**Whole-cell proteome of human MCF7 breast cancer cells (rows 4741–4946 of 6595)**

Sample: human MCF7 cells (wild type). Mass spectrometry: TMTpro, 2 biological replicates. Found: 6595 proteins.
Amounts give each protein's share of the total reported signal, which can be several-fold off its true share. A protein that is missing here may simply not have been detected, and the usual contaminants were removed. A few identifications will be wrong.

TNFAIP8 (Tumor necrosis factor alpha-induced protein 8) [O95379]: 27 ppm; BOLA1 (BolA-like protein 1) [Q9Y3E2]: 27 ppm; DOHH (Deoxyhypusine hydroxylase) [Q9BU89]: 27 ppm; DAZAP2 (DAZ-associated protein 2) [Q15038]: 27 ppm; STK4 (Serine/threonine-protein kinase 4) [Q13043]: 27 ppm; RRP36 (Ribosomal RNA processing protein 36 homolog) [Q96EU6]: 27 ppm; HNMT (Histamine N-methyltransferase) [P50135]: 27 ppm; ZNF175 (Zinc finger protein 175) [Q9Y473]: 27 ppm; RNF214 (RING finger protein 214) [Q8ND24]: 27 ppm; WDR41 (WD repeat-containing protein 41) [Q9HAD4]: 27 ppm; MPG (DNA-3-methyladenine glycosylase) [P29372]: 27 ppm; SCLY (Selenocysteine lyase) [Q96I15]: 27 ppm.
TMED8 (Protein TMED8) [Q6PL24]: 27 ppm; ARHGAP44 (Rho GTPase-activating protein 44) [Q17R89]: 27 ppm; ADCY3 (Adenylate cyclase type 3) [O60266]: 27 ppm; ZMIZ1 (Zinc finger MIZ domain-containing protein 1) [Q9ULJ6]: 27 ppm; SOS1 (Son of sevenless homolog 1) [Q07889]: 27 ppm; AVEN (Cell death regulator Aven) [Q9NQS1]: 27 ppm; DPH2 (2-(3-amino-3-carboxypropyl)histidine synthase subunit 2) [Q9BQC3]: 27 ppm; WAC (WW domain-containing adapter protein with coiled-coil) [Q9BTA9]: 27 ppm; RHOG (Rho-related GTP-binding protein RhoG) [P84095]: 27 ppm; CENPL (Centromere protein L) [Q8N0S6]: 27 ppm; PIKFYVE (1-phosphatidylinositol 3-phosphate 5-kinase) [Q9Y2I7]: 27 ppm; BLM (RecQ-like DNA helicase BLM) [P54132]: 27 ppm.
RCOR3 (REST corepressor 3) [Q9P2K3]: 27 ppm; LAMC1 (Laminin subunit gamma-1) [P11047]: 27 ppm; PAIP2 (Polyadenylate-binding protein-interacting protein 2) [Q9BPZ3]: 27 ppm; BLOC1S4 (Biogenesis of lysosome-related organelles complex 1 subunit 4) [Q9NUP1]: 27 ppm; CCNY (Cyclin-Y) [Q8ND76]: 27 ppm; MTMR10 (Myotubularin-related protein 10) [Q9NXD2]: 27 ppm; MBD1 (Methyl-CpG-binding domain protein 1) [Q9UIS9]: 27 ppm; ZNF33B (Zinc finger protein 33B) [Q06732]: 27 ppm; PTPN2 (Tyrosine-protein phosphatase non-receptor type 2) [P17706]: 27 ppm; FRA10AC1 (Protein FRA10AC1) [Q70Z53]: 27 ppm; DR1 (Protein Dr1) [Q01658]: 27 ppm; ERCC6 (DNA excision repair protein ERCC-6) [Q03468]: 27 ppm.
USP3 (Ubiquitin carboxyl-terminal hydrolase 3) [Q9Y6I4]: 27 ppm; INPP5K (Inositol polyphosphate 5-phosphatase K) [Q9BT40]: 27 ppm; CCDC137 (Coiled-coil domain-containing protein 137) [Q6PK04]: 26 ppm; CNOT11 (CCR4-NOT transcription complex subunit 11) [Q9UKZ1]: 26 ppm; SAMD1 (Sterile alpha motif domain-containing protein 1) [Q6SPF0]: 26 ppm; LEO1 (RNA polymerase-associated protein LEO1) [Q8WVC0]: 26 ppm; RBSN (Rabenosyn-5) [Q9H1K0]: 26 ppm; RRP8 (Ribosomal RNA-processing protein 8) [O43159]: 26 ppm; ZNF451 (E3 SUMO-protein ligase ZNF451) [Q9Y4E5]: 26 ppm; MAU2 (MAU2 chromatid cohesion factor homolog) [Q9Y6X3]: 26 ppm; SPCS1 (Signal peptidase complex subunit 1) [Q9Y6A9]: 26 ppm; RNF31 (E3 ubiquitin-protein ligase RNF31) [Q96EP0]: 26 ppm.
EEIG1 (Early estrogen-induced gene 1 protein) [Q5T9C2]: 26 ppm; RXRB (Retinoic acid receptor RXR-beta) [P28702]: 26 ppm; MICALL2 (MICAL-like protein 2) [Q8IY33]: 26 ppm; LPCAT2 (Lysophosphatidylcholine acyltransferase 2) [Q7L5N7]: 26 ppm; EP300 (Histone acetyltransferase p300) [Q09472]: 26 ppm; PANK3 (Pantothenate kinase 3) [Q9H999]: 26 ppm; TMEM63B (Mechanosensitive cation channel TMEM63B) [Q5T3F8]: 26 ppm; RREB1 (Ras-responsive element-binding protein 1) [Q92766]: 26 ppm; LONP2 (Lon protease homolog 2, peroxisomal) [Q86WA8]: 26 ppm; CCDC91 (Coiled-coil domain-containing protein 91) [Q7Z6B0]: 26 ppm; CRADD (Death domain-containing protein CRADD) [P78560]: 26 ppm; SHOC2 (Leucine-rich repeat protein SHOC-2) [Q9UQ13]: 26 ppm.
BRPF1 (Peregrin) [P55201]: 26 ppm; RRAS (Ras-related protein R-Ras) [P10301]: 26 ppm; ZFHX3 (Zinc finger homeobox protein 3) [Q15911]: 26 ppm; PEX3 (Peroxisomal biogenesis factor 3) [P56589]: 26 ppm; ZFYVE21 (Zinc finger FYVE domain-containing protein 21) [Q9BQ24]: 26 ppm; C1orf50 (Uncharacterized protein C1orf50) [Q9BV19]: 26 ppm; MAPT (Microtubule-associated protein tau) [P10636]: 26 ppm; RPP25L (Ribonuclease P protein subunit p25-like protein) [Q8N5L8]: 26 ppm; TRIM4 (E3 ubiquitin-protein ligase TRIM4) [Q9C037]: 26 ppm; MCUB (Calcium uniporter regulatory subunit MCUb, mitochondrial) [Q9NWR8]: 26 ppm; BRI3BP (BRI3-binding protein) [Q8WY22]: 26 ppm; GRIP1 (Glutamate receptor-interacting protein 1) [Q9Y3R0]: 26 ppm.
CDCA3 (Cell division cycle-associated protein 3) [Q99618]: 26 ppm; TOE1 (Target of EGR1 protein 1) [Q96GM8]: 26 ppm; RAP2B (Ras-related protein Rap-2b) [P61225]: 26 ppm; RC3H1 (Roquin-1) [Q5TC82]: 26 ppm; PNMA1 (Paraneoplastic antigen Ma1) [Q8ND90]: 26 ppm; TMT1B (Thiol S-methyltransferase TMT1B) [Q6UX53]: 25 ppm; FAM241B (Protein FAM241B) [Q96D05]: 25 ppm; DNAJB2 (DnaJ homolog subfamily B member 2) [P25686]: 25 ppm; POMT2 (Protein O-mannosyl-transferase 2) [Q9UKY4]: 25 ppm; SLC35A3 (UDP-N-acetylglucosamine transporter) [Q9Y2D2]: 25 ppm; QPCTL (Glutaminyl-peptide cyclotransferase-like protein) [Q9NXS2]: 25 ppm; CBX4 (E3 SUMO-protein ligase CBX4) [O00257]: 25 ppm.
MSH5 (MutS protein homolog 5) [O43196]: 25 ppm; VPS37A (Vacuolar protein sorting-associated protein 37A) [Q8NEZ2]: 25 ppm; ABRAXAS2 (BRISC complex subunit Abraxas 2) [Q15018]: 25 ppm; MARK3 (MAP/microtubule affinity-regulating kinase 3) [P27448]: 25 ppm; NDRG1 (Protein NDRG1) [Q92597]: 25 ppm; NKIRAS1 (NF-kappa-B inhibitor-interacting Ras-like protein 1) [Q9NYS0]: 25 ppm; SLC26A6 (Solute carrier family 26 member 6) [Q9BXS9]: 25 ppm; SFXN3 (Sideroflexin-3) [Q9BWM7]: 25 ppm; PRKACB (cAMP-dependent protein kinase catalytic subunit beta) [P22694]: 25 ppm; ATP8B1 (Phospholipid-transporting ATPase IC) [O43520]: 25 ppm; TUBA8 (Tubulin alpha-8 chain) [Q9NY65]: 25 ppm; GNA13 (Guanine nucleotide-binding protein subunit alpha-13) [Q14344]: 25 ppm.
POP5 (Ribonuclease P/MRP protein subunit POP5) [Q969H6]: 25 ppm; MCRIP1 (Mapk-regulated corepressor-interacting protein 1) [C9JLW8]: 25 ppm; SLC5A3 (Sodium/myo-inositol cotransporter) [P53794]: 25 ppm; NGRN (Neugrin) [Q9NPE2]: 25 ppm; RABIF (Guanine nucleotide exchange factor MSS4) [P47224]: 25 ppm; IFT140 (Intraflagellar transport protein 140 homolog) [Q96RY7]: 25 ppm; DNAJC16 (DnaJ homolog subfamily C member 16) [Q9Y2G8]: 25 ppm; AP1S2 (AP-1 complex subunit sigma-2) [P56377]: 25 ppm; ORMDL1 (ORM1-like protein 1) [Q9P0S3]: 25 ppm; PECR (Peroxisomal trans-2-enoyl-CoA reductase) [Q9BY49]: 25 ppm; CEP85 (Centrosomal protein of 85 kDa) [Q6P2H3]: 25 ppm; FAM98C (Protein FAM98C) [Q17RN3]: 25 ppm.
SERINC1 (Serine incorporator 1) [Q9NRX5]: 25 ppm; STRADA (STE20-related kinase adapter protein alpha) [Q7RTN6]: 25 ppm; H6PD (GDH/6PGL endoplasmic bifunctional protein) [O95479]: 25 ppm; TCF20 (Transcription factor 20) [Q9UGU0]: 25 ppm; MTX3 (Metaxin-3) [Q5HYI7]: 25 ppm; REPS2 (RalBP1-associated Eps domain-containing protein 2) [Q8NFH8]: 25 ppm; GNG5 (Guanine nucleotide-binding protein G(I)/G(S)/G(O) subunit gamma-5) [P63218]: 25 ppm; EOGT (EGF domain-specific O-linked N-acetylglucosamine transferase) [Q5NDL2]: 25 ppm; AKAP10 (A-kinase anchor protein 10, mitochondrial) [O43572]: 25 ppm; CCDC186 (Coiled-coil domain-containing protein 186) [Q7Z3E2]: 25 ppm; IDNK (Probable gluconokinase) [Q5T6J7]: 25 ppm; DBNDD1 (Dysbindin domain-containing protein 1) [Q9H9R9]: 25 ppm.
GCFC2 (Intron Large complex component GCFC2) [P16383]: 25 ppm; DPY19L1 (Protein C-mannosyl-transferase DPY19L1) [Q2PZI1]: 25 ppm; CDKN2AIPNL (CDKN2AIP N-terminal-like protein) [Q96HQ2]: 25 ppm; UBE2E2 (Ubiquitin-conjugating enzyme E2 E2) [Q96LR5]: 25 ppm; RFK (Riboflavin kinase) [Q969G6]: 24 ppm; PKP2 (Plakophilin-2) [Q99959]: 24 ppm; BECN1 (Beclin-1) [Q14457]: 24 ppm; ADGRL2 (Adhesion G protein-coupled receptor L2) [O95490]: 24 ppm; TMCO1 (Calcium load-activated calcium channel) [Q9UM00]: 24 ppm; QTRT2 (Queuine tRNA-ribosyltransferase accessory subunit 2) [Q9H974]: 24 ppm; TNIP1 (TNFAIP3-interacting protein 1) [Q15025]: 24 ppm; CEP72 (Centrosomal protein of 72 kDa) [Q9P209]: 24 ppm.
ZNF384 (Zinc finger protein 384) [Q8TF68]: 24 ppm; PAXX (Protein PAXX) [Q9BUH6]: 24 ppm; PTAR1 (Protein prenyltransferase alpha subunit repeat-containing protein 1) [Q7Z6K3]: 24 ppm; LRRC14 (Leucine-rich repeat-containing protein 14) [Q15048]: 24 ppm; IER3IP1 (Immediate early response 3-interacting protein 1) [Q9Y5U9]: 24 ppm; ZCCHC17 (Zinc finger CCHC domain-containing protein 17) [Q9NP64]: 24 ppm; CDS1 (Phosphatidate cytidylyltransferase 1) [Q92903]: 24 ppm; MT-ND4 (NADH-ubiquinone oxidoreductase chain 4) [P03905]: 24 ppm; TGS1 (Trimethylguanosine synthase) [Q96RS0]: 24 ppm; ATP13A3 (Polyamine-transporting ATPase 13A3) [Q9H7F0]: 24 ppm; RAB23 (Ras-related protein Rab-23) [Q9ULC3]: 24 ppm; CCDC97 (Coiled-coil domain-containing protein 97) [Q96F63]: 24 ppm.
KLHL7 (Kelch-like protein 7) [Q8IXQ5]: 24 ppm; RIOK1 (Serine/threonine-protein kinase RIO1) [Q9BRS2]: 24 ppm; RBMXL1 (RNA binding motif protein, X-linked-like-1) [Q96E39]: 24 ppm; SPICE1 (Spindle and centriole-associated protein 1) [Q8N0Z3]: 24 ppm; IGF1R (Insulin-like growth factor 1 receptor) [P08069]: 24 ppm; TANK (TRAF family member-associated NF-kappa-B activator) [Q92844]: 24 ppm; SIRT1 (NAD-dependent protein deacetylase sirtuin-1) [Q96EB6]: 24 ppm; PIK3C2B (Phosphatidylinositol 4-phosphate 3-kinase C2 domain-containing subunit beta) [O00750]: 24 ppm; KCTD12 (BTB/POZ domain-containing protein KCTD12) [Q96CX2]: 24 ppm; HABP4 (Intracellular hyaluronan-binding protein 4) [Q5JVS0]: 24 ppm; STBD1 (Starch-binding domain-containing protein 1) [O95210]: 24 ppm; ZNG1C (Zinc-regulated GTPase metalloprotein activator 1C) [Q5JTY5]: 24 ppm.
RNASEH2B (Ribonuclease H2 subunit B) [Q5TBB1]: 24 ppm; FADS1 (Acyl-CoA (8-3)-desaturase) [O60427]: 24 ppm; KHNYN (Protein KHNYN) [O15037]: 24 ppm; BCL7C (B-cell CLL/lymphoma 7 protein family member C) [Q8WUZ0]: 24 ppm; GINS1 (DNA replication complex GINS protein PSF1) [Q14691]: 24 ppm; NFYB (Nuclear transcription factor Y subunit beta) [P25208]: 24 ppm; UCKL1 (Uridine-cytidine kinase-like 1) [Q9NWZ5]: 24 ppm; KNSTRN (Small kinetochore-associated protein) [Q9Y448]: 24 ppm; MRPS18A (Large ribosomal subunit protein mL66) [Q9NVS2]: 24 ppm; WWOX (WW domain-containing oxidoreductase) [Q9NZC7]: 24 ppm; NEURL4 (Neuralized-like protein 4) [Q96JN8]: 24 ppm; TMED4 (Transmembrane emp24 domain-containing protein 4) [Q7Z7H5]: 24 ppm.
NDUFC2 (NADH dehydrogenase [ubiquinone] 1 subunit C2) [O95298]: 24 ppm; TAF5L (TAF5-like RNA polymerase II p300/CBP-associated factor-associated factor 65 kDa subunit 5L) [O75529]: 24 ppm; SPTB (Spectrin beta chain, erythrocytic) [P11277]: 24 ppm; COMMD6 (COMM domain-containing protein 6) [Q7Z4G1]: 24 ppm; NDUFV3 (NADH dehydrogenase [ubiquinone] flavoprotein 3, mitochondrial) [P56181]: 24 ppm; PBX2 (Pre-B-cell leukemia transcription factor 2) [P40425]: 24 ppm; TRMT61B (tRNA (adenine(58)-N(1))-methyltransferase, mitochondrial) [Q9BVS5]: 24 ppm; KHDC4 (KH homology domain-containing protein 4) [Q7Z7F0]: 24 ppm; TTPAL (Alpha-tocopherol transfer protein-like) [Q9BTX7]: 24 ppm; NR3C1 (Glucocorticoid receptor) [P04150]: 24 ppm; TUT1 (Speckle targeted PIP5K1A-regulated poly(A) polymerase) [Q9H6E5]: 24 ppm; ICE2 (Little elongation complex subunit 2) [Q659A1]: 24 ppm.
CETN3 (Centrin-3) [O15182]: 24 ppm; COX20 (Cytochrome c oxidase assembly protein COX20, mitochondrial) [Q5RI15]: 24 ppm; DNAJB14 (DnaJ homolog subfamily B member 14) [Q8TBM8]: 24 ppm; SOAT1 (Sterol O-acyltransferase 1) [P35610]: 24 ppm; ARB2A (Cotranscriptional regulator ARB2A) [Q8WUF8]: 24 ppm; OTULIN (Ubiquitin thioesterase otulin) [Q96BN8]: 24 ppm; MAPKAP1 (Target of rapamycin complex 2 subunit MAPKAP1) [Q9BPZ7]: 24 ppm; ARID3A (AT-rich interactive domain-containing protein 3A) [Q99856]: 24 ppm; MAP3K2 (Mitogen-activated protein kinase kinase kinase 2) [Q9Y2U5]: 24 ppm; JMJD6 (Bifunctional arginine demethylase and lysyl-hydroxylase JMJD6) [Q6NYC1]: 24 ppm; MLF2 (Myeloid leukemia factor 2) [Q15773]: 24 ppm; ZNF787 (Zinc finger protein 787) [Q6DD87]: 24 ppm.
MRPS18B (Small ribosomal subunit protein mS40) [Q9Y676]: 24 ppm; GPATCH2 (G patch domain-containing protein 2) [Q9NW75]: 23 ppm; PSMB8 (Proteasome subunit beta type-8) [P28062]: 23 ppm; SMAD2 (Mothers against decapentaplegic homolog 2) [Q15796]: 23 ppm; CEP170B (Centrosomal protein of 170 kDa protein B) [Q9Y4F5]: 23 ppm; MIER1 (Mesoderm induction early response protein 1) [Q8N108]: 23 ppm; BLOC1S1 (Biogenesis of lysosome-related organelles complex 1 subunit 1) [P78537]: 23 ppm; TCEAL1 (Transcription elongation factor A protein-like 1) [Q15170]: 23 ppm; RBL1 (Retinoblastoma-like protein 1) [P28749]: 23 ppm; BIRC5 (Baculoviral IAP repeat-containing protein 5) [O15392]: 23 ppm; UBE2J2 (Ubiquitin-conjugating enzyme E2 J2) [Q8N2K1]: 23 ppm; RING1 (E3 ubiquitin-protein ligase RING1) [Q06587]: 23 ppm.
GK (Glycerol kinase) [P32189]: 23 ppm; ADO (2-aminoethanethiol dioxygenase) [Q96SZ5]: 23 ppm.